CYP57 Peptidyl-prolyl cis-trans isomerase CYP57, Arabidopsis thaliana

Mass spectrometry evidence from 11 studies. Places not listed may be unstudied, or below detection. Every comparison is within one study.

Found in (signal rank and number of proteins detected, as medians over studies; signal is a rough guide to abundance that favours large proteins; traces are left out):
  whole plant; rank 4100 of 10000 (1 study)
  seedling; rank 3300 of 5800 (3 studies, 2500 to 3400)
  seed; rank 4900 of 7800 (1 study)

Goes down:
  whole seedlings of Arabidopsis thaliana Col-0 grown 3 days in the dark | 72 h white light vs 0 h (etiolated) | 2.2× (n=3)
  whole seedlings of Arabidopsis thaliana Col-0 grown 3 days in the dark | 96 h white light vs 0 h (etiolated) | 2.9× (n=3)
  Arabidopsis thaliana Col-0 plants | carbon starvation vs control with carbon | 1.7× (n=4)

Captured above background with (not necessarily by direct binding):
  streptavidin pull-downs from biotin-treated 7-day-old Arabidopsis thaliana seedlings | GBPL3-TurboID-3HA pull-down vs wild-type control pull-down | quantified only in GBPL3 bait (n=2)
  streptavidin pull-downs from 10-day-old Arabidopsis thaliana seedlings | ACINUS-TurboID vs TurboID-YFP control | 13× (n=3)
  streptavidin pull-downs from 10-day-old Arabidopsis thaliana seedlings | ACINUSΔRSB-TurboID vs TurboID-YFP control | 3.2× (n=3)
  streptavidin pull-downs from 10-day-old Arabidopsis thaliana seedlings | PININ-TurboID vs TurboID-YFP control | 46× (n=3)
  streptavidin pull-downs from 10-day-old Arabidopsis thaliana seedlings | SR45-TurboID vs TurboID-YFP control | 17× (n=3)
  streptavidin pull-downs from one-week-old Arabidopsis thaliana seedlings | CRWN3-TurboID pull-down vs wild-type control | quantified only in CRWN3 bait (n=3)
  anti-GFP pull-downs from nucleus-enriched extracts of 10-day-old Arabidopsis thaliana seedlings | ACINUS-VENUS-TurboID pull-down vs YFP-TurboID control pull-down | 28× (n=3)
  streptavidin pull-downs from biotin-treated Arabidopsis thaliana seedlings expressing TurboID fusions | RSB-TurboID pull-down vs YFP-TurboID control | 6.9× (n=3)